# Urokinase (PLAU) receptor capture on living human pancreatic stellate cells

Recombinant human urokinase-type plasminogen activator (PLAU) was labeled with a photo-activatable biotin probe. The labeled PLAU was bound to a human pancreatic stellate cell line and crosslinked by UV, and the complexes were pulled down on streptavidin. Pancreatic stellate cells are the main cancer-associated fibroblasts in pancreatic tumours. PLAU is a serine protease secreted by pancreatic cancer cells, and probe-labeled BSA served as the control.

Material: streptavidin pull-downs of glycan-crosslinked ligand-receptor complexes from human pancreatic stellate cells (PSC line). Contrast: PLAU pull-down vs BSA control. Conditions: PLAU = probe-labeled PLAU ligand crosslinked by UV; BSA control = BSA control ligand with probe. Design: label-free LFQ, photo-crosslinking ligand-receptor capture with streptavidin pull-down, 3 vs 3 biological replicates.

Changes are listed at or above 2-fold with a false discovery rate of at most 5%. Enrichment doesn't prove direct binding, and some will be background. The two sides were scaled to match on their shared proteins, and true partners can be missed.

Of 1477 proteins compared, 11 were enriched.

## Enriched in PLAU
gene,description,fold change,replicates agreeing
NRP1,Neuropilin-1,210x,3/3
EMILIN1,EMILIN-1,22x,3/3
HTRA1,Serine protease HTRA1,10x,3/3
THBS1,Thrombospondin-1,6.1x,3/3
COL8A1,Collagen alpha-1(VIII) chain,3.4x,3/3
TGFBI,Transforming growth factor-beta-induced protein ig-h3,2.8x,3/3
LRRC59,Leucine-rich repeat-containing protein 59,2.8x,3/3
SERPINE1,Plasminogen activator inhibitor 1,2.8x,3/3
MYH9,Myosin-9,2.2x,3/3
TLN1,Talin-1,2x,3/3
MYL6,Myosin light polypeptide 6,2x,3/3

The top row, neuropilin-1, is the new PLAU receptor that the study reports. PLAU itself is enriched because it is the bait. Plasminogen activator inhibitor 1 (SERPINE1), a known direct PLAU binder, is also enriched, along with several matrix proteins that fibroblasts secrete, such as thrombospondin-1, TGFBI and EMILIN-1.